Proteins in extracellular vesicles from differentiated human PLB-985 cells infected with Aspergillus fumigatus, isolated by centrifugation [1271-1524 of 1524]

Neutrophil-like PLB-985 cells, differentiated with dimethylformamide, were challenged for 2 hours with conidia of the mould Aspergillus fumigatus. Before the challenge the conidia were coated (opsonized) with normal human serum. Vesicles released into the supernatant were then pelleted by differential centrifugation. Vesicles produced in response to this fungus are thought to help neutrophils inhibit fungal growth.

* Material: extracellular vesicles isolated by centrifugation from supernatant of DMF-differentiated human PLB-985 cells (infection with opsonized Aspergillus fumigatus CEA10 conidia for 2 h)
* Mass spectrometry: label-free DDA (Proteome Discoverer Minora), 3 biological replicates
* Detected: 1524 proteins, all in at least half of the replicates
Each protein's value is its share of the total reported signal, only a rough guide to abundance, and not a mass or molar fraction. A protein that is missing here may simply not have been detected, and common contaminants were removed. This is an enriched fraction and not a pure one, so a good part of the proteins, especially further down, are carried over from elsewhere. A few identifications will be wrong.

| Gene name | Protein name | Matched species | Amount (ppm) | Annotated in |
| --- | --- | --- | --- | --- |
| TBXAS1 | HCG14925, isoform CRA_a | Homo sapiens | 15 |  |
| RCC1 | Regulator of chromosome condensation | Homo sapiens | 15 | nucleus and chromosome |
| GCN1 | Stalled ribosome sensor GCN1 | Homo sapiens | 15 | cytoplasm |
| STIM1 | STIM1L | Homo sapiens | 15 |  |
| SCRIB | Protein scribble homolog | Homo sapiens | 15 |  |
| COPS2 | COP9 signalosome complex subunit 2 | Homo sapiens | 15 | cytoplasm and nucleus |
| CRKL | Crk-like protein | Homo sapiens | 15 |  |
| PPP1CC | Serine/threonine-protein phosphatase PP1-gamma catalytic subunit | Homo sapiens | 14 | cytoplasm and nucleus |
| STRAP | Serine-threonine kinase receptor-associated protein | Homo sapiens | 14 | cytoplasm and nucleus |
| PLXNC1 | Plexin-C1 | Homo sapiens | 14 | membrane |
| YKT6 | Synaptobrevin homolog YKT6 | Homo sapiens | 14 | cytoplasm and cytosol |
| H3C15 | Histone H3.2 | Homo sapiens | 14 | nucleus and chromosome |
| PRDX2 | Peroxiredoxin-2 | Homo sapiens | 14 | cytoplasm |
| CHCHD3 | MICOS complex subunit MIC19 | Homo sapiens | 14 |  |
| USP24 | Ubiquitin carboxyl-terminal hydrolase 24 | Homo sapiens | 14 |  |
| TFAM | Transcription factor A, mitochondrial | Homo sapiens | 14 | mitochondrion |
| XPOT | Exportin-T | Homo sapiens | 14 | nucleus and cytoplasm |
| RPS21 | Small ribosomal subunit protein eS21 | Homo sapiens | 14 | cytoplasm and cytosol |
| SEC23B | Protein transport protein Sec23B | Homo sapiens | 14 | cytoplasmic vesicle and copii-coated vesicle membrane |
| NOMO3 | Nodal modulator 3 | Homo sapiens | 14 |  |
| CBLB | E3 ubiquitin-protein ligase CBL | Homo sapiens | 14 |  |
| CPT1A | Carnitine O-palmitoyltransferase 1, liver isoform | Homo sapiens | 14 | mitochondrion |
| COPS7B | COP9 signalosome complex subunit 7b | Homo sapiens | 14 |  |
| AFUA_2G13530 | Elongation factor 2 | Aspergillus fumigatus | 14 |  |
| TOR1AIP1 | Torsin-1A-interacting protein 1 | Homo sapiens | 14 | nucleus |
| AFUA_8G05020 | Beta-hexosaminidase | Aspergillus fumigatus | 14 |  |
| SERINC1 | Serine incorporator 1 | Homo sapiens | 13 | endoplasmic reticulum |
| C1R | Complement subcomponent C1r | Homo sapiens | 13 |  |
| TBC1D10C | Carabin | Homo sapiens | 13 |  |
| SRP68 | Signal recognition particle subunit SRP68 | Homo sapiens | 13 | cytoplasm and nucleus |
| SNRPA1 | U2 small nuclear ribonucleoprotein A' | Homo sapiens | 13 | nucleus |
| LGALS9 | Galectin-9 | Homo sapiens | 13 | cytoplasm and nucleus |
| KLC1 | Kinesin light chain | Homo sapiens | 13 |  |
| SRPRA | Signal recognition particle receptor subunit alpha | Homo sapiens | 13 | endoplasmic reticulum |
| DCK | Deoxycytidine kinase | Homo sapiens | 13 | nucleus |
| AGL | Glycogen debranching enzyme | Homo sapiens | 13 | cytoplasm |
| ZDHHC5 | Palmitoyltransferase ZDHHC5 | Homo sapiens | 13 | cell membrane and synapse |
| PLD1 | Phospholipase D1 | Homo sapiens | 13 | cytoplasm and perinuclear region |
| U2AF1 | Splicing factor U2AF 35 kDa subunit | Homo sapiens | 13 | nucleus |
| NASP | Nuclear autoantigenic sperm protein | Homo sapiens | 13 | cytoplasm and nucleus |
| SF3B2 | Splicing factor 3B subunit 2 | Homo sapiens | 13 |  |
| ARL3 | ADP-ribosylation factor-like protein 3 | Homo sapiens | 13 | Golgi and cytoplasm |
| RAB22A | Ras-related protein Rab-22A | Homo sapiens | 13 | endosome membrane and cell membrane |
| ARSB | Arylsulfatase B | Homo sapiens | 13 |  |
| PMPCB | Mitochondrial-processing peptidase subunit beta | Homo sapiens | 13 |  |
| PRSS3P2 | Putative trypsin-6 | Homo sapiens | 13 | secreted |
| PTPN7 | Protein-tyrosine-phosphatase | Homo sapiens | 13 |  |
| PAFAH1B2 | Platelet-activating factor acetylhydrolase IB subunit alpha2 | Homo sapiens | 12 | cytoplasm |
| RAP1GDS1 | Rap1 GTPase-GDP dissociation stimulator 1 | Homo sapiens | 12 | cytoplasm and cytosol |
| ARPC5L | Actin-related protein 2/3 complex subunit 5-like protein | Homo sapiens | 12 | cytoplasm and cytoskeleton |
| CHMP1A | Charged multivesicular body protein 1a | Homo sapiens | 12 |  |
| GAS7 | Growth arrest-specific protein 7 | Homo sapiens | 12 | cytoplasm |
| GALNT2 | Polypeptide N-acetylgalactosaminyltransferase 2 | Homo sapiens | 12 | Golgi and secreted |
| TUBA1A | Tubulin alpha-1A chain | Homo sapiens | 12 | cytoplasm and cytoskeleton |
| SMC1A | Structural maintenance of chromosomes protein 1A | Homo sapiens | 12 | nucleus and chromosome |
| RASAL3 | RAS protein activator like-3 | Homo sapiens | 12 | cytoplasm and cell cortex |
| TMEM50A | Transmembrane protein 50A | Homo sapiens | 12 | membrane |
| CLDND1 | Claudin domain-containing protein 1 | Homo sapiens | 12 |  |
| TIMP1 | Metalloproteinase inhibitor 1 | Homo sapiens | 12 | secreted |
| RRAGC | Ras-related GTP-binding protein C | Homo sapiens | 12 | cytoplasm and nucleus |
| LUC7L3 | Luc7-like protein 3 | Homo sapiens | 12 | nucleus |
| IMPDH1 | Inosine-5'-monophosphate dehydrogenase | Homo sapiens | 12 |  |
| GET3 | ATPase GET3 | Homo sapiens | 12 | cytoplasm and endoplasmic reticulum |
| PTGS1 | Prostaglandin G/H synthase 1 | Homo sapiens | 12 | microsome membrane and endoplasmic reticulum |
| GLS | Glutaminase kidney isoform, mitochondrial | Homo sapiens | 12 | mitochondrion and cytoplasm |
| RBM39 | RNA-binding protein 39 | Homo sapiens | 12 |  |
| LRRC47 | Leucine-rich repeat-containing protein 47 | Homo sapiens | 12 |  |
| ATP5MF-PTCD1 | ATP5MF-PTCD1 readthrough | Homo sapiens | 12 |  |
| MAP2K1 | Dual specificity mitogen-activated protein kinase kinase 1 | Homo sapiens | 11 | cytoplasm and cytoskeleton |
| MATR3 | Matrin-3 | Homo sapiens | 11 |  |
| FKBP5 | Peptidyl-prolyl cis-trans isomerase FKBP5 | Homo sapiens | 11 | cytoplasm and nucleus |
| PRPF40A | Pre-mRNA-processing factor 40 homolog A | Homo sapiens | 11 | nucleus |
| ARRB2 | Beta-arrestin-2 | Homo sapiens | 11 | cytoplasm and nucleus |
| PSME2 | Proteasome activator complex subunit 2 | Homo sapiens | 11 |  |
| APOE | Apolipoprotein E | Homo sapiens | 11 | secreted and extracellular space |
| TAPBP | Tapasin | Homo sapiens | 11 |  |
| PRRC1 | Protein PRRC1 | Homo sapiens | 11 | Golgi and cytoplasm |
| SLC43A3 | Equilibrative nucleobase transporter 1 | Homo sapiens | 11 | basolateral cell membrane |
| GAPT | Protein GAPT | Homo sapiens | 11 | cell membrane |
| PPM1A | Protein phosphatase 1A | Homo sapiens | 11 |  |
| AFG3L2 | Mitochondrial inner membrane m-AAA protease component AFG3L2 | Homo sapiens | 11 | mitochondrion |
| DKC1 | H/ACA ribonucleoprotein complex subunit DKC1 | Homo sapiens | 11 | nucleus and nucleolus |
| CSDE1 | Cold shock domain-containing protein E1 | Homo sapiens | 11 | cytoplasm and stress granule |
| MCM6 | DNA replication licensing factor MCM6 | Homo sapiens | 11 | nucleus and chromosome |
| SLC25A6 | ADP/ATP translocase 3 | Homo sapiens | 11 | mitochondrion and membrane |
| SNX27 | Sorting nexin-27 | Homo sapiens | 11 | early endosome membrane and cytoplasm |
| DUT | Deoxyuridine 5'-triphosphate nucleotidohydrolase | Homo sapiens | 11 |  |
| SNX1 | Sorting nexin-1 | Homo sapiens | 11 | endosome membrane and Golgi |
| YTHDF3 | YTH domain-containing family protein 3 | Homo sapiens | 11 |  |
| ERLIN2 | Erlin-2 | Homo sapiens | 11 | endoplasmic reticulum |
| TGOLN2 | Trans-Golgi network integral membrane protein 2 | Homo sapiens | 11 | cell membrane and Golgi |
| MBOAT7 | Membrane-bound acylglycerophosphatidylinositol O-acyltransferase MBOAT7 | Homo sapiens | 11 | endoplasmic reticulum |
| ATP6V1H | V-type proton ATPase subunit H | Homo sapiens | 10 | cytoplasmic vesicle and clathrin-coated vesicle membrane |
| LRPPRC | Leucine-rich PPR motif-containing protein, mitochondrial | Homo sapiens | 10 | mitochondrion and nucleus |
| VPS36 | Vacuolar protein-sorting-associated protein 36 | Homo sapiens | 10 | cytoplasm and endosome |
| MARCKS | Myristoylated alanine-rich C-kinase substrate | Homo sapiens | 10 | cell membrane and cytoplasm |
| EXOC5 | Exocyst complex component 5 | Homo sapiens | 10 |  |
| STK38 | Serine/threonine-protein kinase 38 | Homo sapiens | 10 | nucleus and cytoplasm |
| ACAP1 | Arf-GAP with coiled-coil, ANK repeat and PH domain-containing protein 1 | Homo sapiens | 10 | recycling endosome membrane |
| LRPAP1 | Alpha-2-macroglobulin receptor-associated protein | Homo sapiens | 10 | rough endoplasmic reticulum lumen and endoplasmic reticulum |
| RANGAP1 | Ran GTPase-activating protein 1 | Homo sapiens | 10 | cytoplasm and nucleus |
| GDI1 | Rab GDP dissociation inhibitor alpha | Homo sapiens | 10 | cytoplasm and Golgi |
| PM20D2 | Xaa-Arg dipeptidase | Homo sapiens | 10 |  |
| PGLS | 6-phosphogluconolactonase | Homo sapiens | 10 | cytoplasm |
| CARS1 | Cysteinyl-tRNA synthetase | Homo sapiens | 10 |  |
| GLG1 | Golgi apparatus protein 1 | Homo sapiens | 9.8 | Golgi and cytoplasm |
| BTK | Tyrosine-protein kinase | Homo sapiens | 9.8 |  |
| PPP6C | Serine/threonine-protein phosphatase 6 catalytic subunit | Homo sapiens | 9.7 | mitochondrion and cytoplasm |
| DOK2 | Docking protein 2 | Homo sapiens | 9.6 |  |
| FBL | rRNA 2'-O-methyltransferase fibrillarin | Homo sapiens | 9.5 |  |
| TIPRL | TIP41-like protein | Homo sapiens | 9.5 | cytoplasm |
| RRAS | Ras-related protein R-Ras | Homo sapiens | 9.4 | cell membrane |
| mns1B | Probable mannosyl-oligosaccharide alpha-1,2-mannosidase 1B | Aspergillus fumigatus | 9.3 | cytoplasmic vesicle lumen |
| NMT1 | Glycylpeptide N-tetradecanoyltransferase 1 | Homo sapiens | 9.2 |  |
| NCBP1 | Nuclear cap-binding protein subunit 1 | Homo sapiens | 9.1 | nucleus and cytoplasm |
| UQCRB | Cytochrome b-c1 complex subunit 7 | Homo sapiens | 9.1 | mitochondrion |
| bglL | Probable beta-glucosidase L | Aspergillus fumigatus | 9 | secreted |
| HMGA1 | High mobility group protein HMG-I/HMG-Y | Homo sapiens | 8.8 | nucleus and chromosome |
| ATG3 | Ubiquitin-like-conjugating enzyme ATG3 | Homo sapiens | 8.8 | cytoplasm |
| IGF2BP3 | Insulin-like growth factor 2 mRNA-binding protein 3 | Homo sapiens | 8.7 | nucleus and cytoplasm |
| ARL15 | ADP-ribosylation factor-like protein 15 | Homo sapiens | 8.6 |  |
| S100P | Protein S100-P | Homo sapiens | 8.6 | nucleus and cytoplasm |
| PIP4P2 | Type 2 phosphatidylinositol 4,5-bisphosphate 4-phosphatase | Homo sapiens | 8.4 | late endosome membrane and lysosome |
| SH3GLB1 | Endophilin-B1 | Homo sapiens | 8.4 | cytoplasm and Golgi |
| TMPO | Lamina-associated polypeptide 2, isoforms beta/gamma | Homo sapiens | 8.4 |  |
| NUDT5 | ADP-sugar pyrophosphatase | Homo sapiens | 8.4 |  |
| DYNLL2 | Dynein light chain 2, cytoplasmic | Homo sapiens | 8.2 | cytoplasm and cytoskeleton |
| NADK2 | NAD kinase 2, mitochondrial | Homo sapiens | 8.2 | mitochondrion |
| WIPF1 | WAS/WASL-interacting protein family member 1 | Homo sapiens | 8.1 | cytoplasmic vesicle and cytoplasm |
| AIMP1 | Aminoacyl tRNA synthase complex-interacting multifunctional protein 1 | Homo sapiens | 7.9 | nucleus and cytoplasm |
| KHSRP | Far upstream element-binding protein 2 | Homo sapiens | 7.9 | nucleus and cytoplasm |
| SAMHD1 | Deoxynucleoside triphosphate triphosphohydrolase SAMHD1 | Homo sapiens | 7.8 | nucleus and chromosome |
| VPS28 | Vacuolar protein sorting-associated protein 28 homolog | Homo sapiens | 7.8 |  |
| ARHGAP30 | Rho GTPase-activating protein 30 | Homo sapiens | 7.7 |  |
| LRRC59 | Leucine-rich repeat-containing protein 59 | Homo sapiens | 7.7 | microsome membrane and endoplasmic reticulum |
| SF3A3 | Splicing factor 3A subunit 3 | Homo sapiens | 7.7 | nucleus |
| MIX23 | Coiled-coil domain-containing protein 58 | Homo sapiens | 7.7 |  |
| SGTA | Small glutamine-rich tetratricopeptide repeat-containing protein alpha | Homo sapiens | 7.7 |  |
| AFUA_5G01970 | Glyceraldehyde-3-phosphate dehydrogenase | Aspergillus fumigatus | 7.6 |  |
| GMIP | GEM-interacting protein | Homo sapiens | 7.6 |  |
| EXOC3 | Exocyst complex component 3 | Homo sapiens | 7.5 | cytoplasm and perinuclear region |
| TUBA1C | Tubulin alpha chain | Homo sapiens | 7.5 |  |
| TNFRSF1B | Tumor necrosis factor receptor superfamily member 1B | Homo sapiens | 7.4 | cell membrane and secreted |
| PTPRE | Receptor-type tyrosine-protein phosphatase epsilon | Homo sapiens | 7.4 | cell membrane and cytoplasm |
| THOC2 | THO complex subunit 2 | Homo sapiens | 7.3 | nucleus and cytoplasm |
| PSMG1 | Proteasome assembly chaperone 1 | Homo sapiens | 7.3 | cytoplasm and endoplasmic reticulum |
| RAB4A | Ras-related protein Rab-4A | Homo sapiens | 7.2 | membrane and cytoplasm |
| PPCS | Phosphopantothenate--cysteine ligase | Homo sapiens | 7.2 |  |
| BRI3BP | BRI3-binding protein | Homo sapiens | 7.1 | mitochondrion |
| LYPLAL1 | Lysophospholipase-like protein 1 | Homo sapiens | 7.1 | cytoplasm and cytosol |
| TOMM40 | Mitochondrial import receptor subunit TOM40 homolog | Homo sapiens | 7 | mitochondrion |
| UBR4 | E3 ubiquitin-protein ligase UBR4 | Homo sapiens | 7 | cytoplasm and cytoskeleton |
| ACAP2 | Arf-GAP with coiled-coil, ANK repeat and PH domain-containing protein 2 | Homo sapiens | 7 |  |
| EIF4G1 | Eukaryotic translation initiation factor 4 gamma 1 | Homo sapiens | 6.9 |  |
| DDX21 | Nucleolar RNA helicase 2 | Homo sapiens | 6.9 | nucleus and nucleolus |
| GUSB | Beta-glucuronidase | Homo sapiens | 6.8 | lysosome |
| SF3B1 | Splicing factor 3B subunit 1 | Homo sapiens | 6.8 | nucleus |
| PIK3AP1 | Phosphoinositide 3-kinase adapter protein 1 | Homo sapiens | 6.7 | cytoplasm and cell membrane |
| CUL4A | Cullin-4A | Homo sapiens | 6.6 |  |
| PGRMC2 | Membrane-associated progesterone receptor component 2 | Homo sapiens | 6.6 | membrane and nucleus |
| RBM14 | RNA-binding protein 14 | Homo sapiens | 6.5 | nucleus and nucleolus |
| MTCH2 | Mitochondrial carrier homolog 2 | Homo sapiens | 6.4 | mitochondrion |
| EIF3M | Eukaryotic translation initiation factor 3 subunit M | Homo sapiens | 6.4 | cytoplasm |
| IARS2 | Isoleucine--tRNA ligase, mitochondrial | Homo sapiens | 6.4 | mitochondrion |
| MYG1 | MYG1 exonuclease | Homo sapiens | 6.4 |  |
| AFUA_3G06970 | 40S ribosomal protein S9 | Aspergillus fumigatus | 6.3 |  |
| EIF3I | Eukaryotic translation initiation factor 3 subunit I | Homo sapiens | 6.3 |  |
| RAB3GAP2 | Rab3 GTPase-activating protein non-catalytic subunit | Homo sapiens | 6.3 | cytoplasm and endoplasmic reticulum |
| XPO7 | Exportin-7 | Homo sapiens | 6.1 |  |
| THRAP3 | Thyroid hormone receptor-associated protein 3 | Homo sapiens | 6.1 | nucleus and nucleoplasm |
| ADAR | Double-stranded RNA-specific adenosine deaminase | Homo sapiens | 6.1 |  |
| RASSF2 | Ras association domain-containing protein 2 | Homo sapiens | 6.1 | nucleus and cytoplasm |
| HNRNPH1 | Heterogeneous nuclear ribonucleoprotein H | Homo sapiens | 6 |  |
| MAP2K2 | Dual specificity mitogen-activated protein kinase kinase 2 | Homo sapiens | 6 | cytoplasm and membrane |
| AFUA_1G14450 | Exo-beta-1,3-glucanase Exg0 | Aspergillus fumigatus | 5.9 |  |
| ATP2A2 | Sarcoplasmic/endoplasmic reticulum calcium ATPase 2 | Homo sapiens | 5.8 | endoplasmic reticulum and sarcoplasmic reticulum membrane |
| PPP6R1 | Serine/threonine-protein phosphatase 6 regulatory subunit 1 | Homo sapiens | 5.7 | cytoplasm |
| USP9X | Ubiquitin carboxyl-terminal hydrolase 9X | Homo sapiens | 5.7 | cytoplasm and cytosol |
| MAP4K4 | Mitogen-activated protein kinase kinase kinase kinase 4 | Homo sapiens | 5.7 |  |
| SEC63 | Translocation protein SEC63 homolog | Homo sapiens | 5.6 | endoplasmic reticulum |
| SLC29A1 | Equilibrative nucleoside transporter 1 | Homo sapiens | 5.6 | basolateral cell membrane and apical cell membrane |
| GCLC | Glutamate--cysteine ligase | Homo sapiens | 5.5 |  |
| KPNA3 | Importin subunit alpha-4 | Homo sapiens | 5.3 | cytoplasm and nucleus |
| ACAD9 | Complex I assembly factor ACAD9, mitochondrial | Homo sapiens | 5.3 | mitochondrion |
| KRT8 | Keratin, type II cytoskeletal 8 | Homo sapiens | 5.3 | cytoplasm and nucleus |
| AFUA_5G03020 | 60S ribosomal protein L4, putative | Aspergillus fumigatus | 5.2 |  |
| JAK1 | Tyrosine-protein kinase | Homo sapiens | 5.1 |  |
| NAE1 | NEDD8-activating enzyme E1 regulatory subunit | Homo sapiens | 5.1 | cell membrane |
| GLMN | Glomulin | Homo sapiens | 5.1 |  |
| ACSL1 | Long-chain-fatty-acid--CoA ligase 1 | Homo sapiens | 5.1 |  |
| FAM120A | Constitutive coactivator of PPAR-gamma-like protein 1 | Homo sapiens | 5.1 | cytoplasm and cell membrane |
| EPHX1 | Epoxide hydrolase 1 | Homo sapiens | 5.1 | microsome membrane and endoplasmic reticulum |
| FAF2 | FAS-associated factor 2 | Homo sapiens | 5 | cytoplasm and lipid droplet |
| LBR | Delta(14)-sterol reductase LBR | Homo sapiens | 4.8 | nucleus and endoplasmic reticulum |
| GAPVD1 | GTPase-activating protein and VPS9 domain-containing protein 1 | Homo sapiens | 4.8 | membrane and endosome |
| PSTPIP2 | Proline-serine-threonine phosphatase-interacting protein 2 | Homo sapiens | 4.8 | cytoplasm and membrane |
| PSMD4 | 26S proteasome non-ATPase regulatory subunit 4 | Homo sapiens | 4.8 |  |
| CAMK2B | Calcium/calmodulin-dependent protein kinase type II subunit beta | Homo sapiens | 4.7 |  |
| RTCA | RNA 3'-terminal phosphate cyclase | Homo sapiens | 4.7 | nucleus and nucleoplasm |
| MCCC1 | Methylcrotonoyl-CoA carboxylase subunit alpha, mitochondrial | Homo sapiens | 4.5 |  |
| RRM1_SRSF4L | Lethal(3)malignant brain tumor-like protein 1 | Homo sapiens | 4.4 |  |
| SMCHD1 | Structural maintenance of chromosomes flexible hinge domain-containing protein 1 | Homo sapiens | 4.4 |  |
| RAB33B | Ras-related protein Rab-33B | Homo sapiens | 4.4 |  |
| ACOT7 | Cytosolic acyl coenzyme A thioester hydrolase | Homo sapiens | 4.3 |  |
| CLINT1 | Clathrin interactor 1 | Homo sapiens | 4.1 | cytoplasm and perinuclear region |
| TIAL1 | Nucleolysin TIAR | Homo sapiens | 4.1 | nucleus and cytoplasm |
| RAD50 | DNA repair protein RAD50 | Homo sapiens | 4.1 | nucleus and chromosome |
| SLIRP | SRA stem-loop-interacting RNA-binding protein, mitochondrial | Homo sapiens | 4 |  |
| HAT1 | Histone acetyltransferase type B catalytic subunit | Homo sapiens | 4 | nucleus and mitochondrion |
| USP7 | Ubiquitin carboxyl-terminal hydrolase | Homo sapiens | 4 |  |
| MCM3 | DNA replication licensing factor MCM3 | Homo sapiens | 3.9 | nucleus and chromosome |
| AIP | AH receptor-interacting protein | Homo sapiens | 3.9 | cytoplasm |
| TYK2 | Tyrosine-protein kinase | Homo sapiens | 3.9 |  |
| OSBPL8 | Oxysterol-binding protein | Homo sapiens | 3.8 |  |
| SRRM2 | Serine/arginine repetitive matrix protein 2 | Homo sapiens | 3.8 | nucleus |
| SMAP2 | Stromal membrane-associated protein 2 | Homo sapiens | 3.8 | cytoplasm |
| IDE | Insulin-degrading enzyme | Homo sapiens | 3.6 |  |
| SCPEP1 | Retinoid-inducible serine carboxypeptidase | Homo sapiens | 3.4 | secreted |
| DCTN1 | Dynactin subunit 1 | Homo sapiens | 3.4 | cytoplasm and cytoskeleton |
| CPOX | Oxygen-dependent coproporphyrinogen-III oxidase, mitochondrial | Homo sapiens | 3.4 | mitochondrion |
| ARSA | Arylsulfatase A | Homo sapiens | 3.3 | endoplasmic reticulum and lysosome |
| MCCC2 | Methylcrotonoyl-CoA carboxylase beta chain, mitochondrial | Homo sapiens | 3.2 | mitochondrion |
| CELF2 | CUGBP Elav-like family member 2 | Homo sapiens | 3.2 |  |
| MECP2 | Methyl-CpG-binding protein 2 | Homo sapiens | 3.1 | nucleus |
| PTP4A2 | Protein tyrosine phosphatase type IVA 2 | Homo sapiens | 3.1 |  |
| PTP4A1 | Protein tyrosine phosphatase type IVA 1 | Homo sapiens | 3 |  |
| MYO1D | Unconventional myosin-Id | Homo sapiens | 2.7 |  |
| PTPA | Serine/threonine-protein phosphatase 2A activator | Homo sapiens | 2.7 |  |
| LDLR | Low-density lipoprotein receptor | Homo sapiens | 2.6 |  |
| CAMK1 | Calcium/calmodulin-dependent protein kinase type 1 | Homo sapiens | 2.5 | cytoplasm and nucleus |
| NOP58 | Nucleolar protein 58 | Homo sapiens | 2.5 | nucleus and nucleolus |
| MFSD10 | Major facilitator superfamily domain-containing protein 10 | Homo sapiens | 2.5 | nucleus and cell membrane |
| PDS5B | Sister chromatid cohesion protein PDS5 homolog B | Homo sapiens | 2.4 | nucleus |
| RECQL | ATP-dependent DNA helicase Q1 | Homo sapiens | 2.2 | nucleus |
| GMFB | Glia maturation factor beta | Homo sapiens | 2.2 |  |
| COPG2 | Coatomer subunit gamma-2 | Homo sapiens | 2.2 | cytoplasm and cytosol |
| NRAS | GTPase NRas | Homo sapiens | 2.2 | cell membrane and Golgi |
| CCAR2 | Cell cycle and apoptosis regulator protein 2 | Homo sapiens | 2.1 | nucleus and cytoplasm |
| DDX5 | DEAD box protein 5 | Homo sapiens | 2 |  |
| ADD3 | Gamma-adducin | Homo sapiens | 1.9 | cytoplasm and cytoskeleton |
| AAA | Vesicle-fusing ATPase | Homo sapiens | 1.9 |  |
| SUMF2 | Inactive C-alpha-formylglycine-generating enzyme 2 | Homo sapiens | 1.9 |  |
| G3BP1 | Ras GTPase-activating protein-binding protein 1 | Homo sapiens | 1.9 | cytoplasm and cytosol |
| IFI16 | Gamma-interferon-inducible protein 16 | Homo sapiens | 1.8 | nucleus and cytoplasm |
| NPM3 | Nucleoplasmin-3 | Homo sapiens | 1.7 | nucleus and nucleolus |
| COMT | Catechol O-methyltransferase | Homo sapiens | 1.7 | cytoplasm and cell membrane |
| WASHC4 | WASH complex subunit 4 | Homo sapiens | 1.7 | early endosome |
| EIF4G2 | Eukaryotic translation initiation factor 4 gamma 2 | Homo sapiens | 1.5 |  |
| TNPO3 | Transportin-3 | Homo sapiens | 1.4 | nucleus and cytoplasm |
| GMPS | GMP synthase [glutamine-hydrolyzing] | Homo sapiens | 1.4 | cytoplasm and cytosol |
| SDCBP | Syntenin-1 | Homo sapiens | 1.1 | cell junction and focal adhesion |
| PF4 | Platelet factor 4 | Homo sapiens | 0.97 | secreted |
| AFUA_1G05630 | 40S ribosomal protein S3, putative | Aspergillus fumigatus | 0.8 |  |
| hCG_2039566 | Histone H2A | Homo sapiens | 0.35 |  |